**Znf512b Zinc finger protein 512B, Mus musculus**

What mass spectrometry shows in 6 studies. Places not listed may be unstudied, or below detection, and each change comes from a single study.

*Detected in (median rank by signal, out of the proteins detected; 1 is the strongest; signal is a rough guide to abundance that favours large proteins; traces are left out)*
* Th17 cells — rank 2400 of 6000 (1 study)
* lymph node T cells — rank 3600 of 7000 (1 study)
* embryonic fibroblasts — rank 6200 of 9000 (1 study)

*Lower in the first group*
* in vitro polarised CD4+ T cells from spleen and lymph nodes of mice | HDAC1 knockout vs wild type, under classical Th2 polarisation | 1.5× (n=4)

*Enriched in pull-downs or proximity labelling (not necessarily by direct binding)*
* streptavidin pull-downs from nuclear extracts of mouse embryonic stem cells | biotin-MBD2a pull-down vs control pull-down | quantified only in MBD2a bait (n=3)
* GST pull-downs from nuclear extracts of livers of adult male C57BL/6N mice | GST-Zfp697 pull-down vs GST alone | quantified only in GST-Zfp697 (n=3)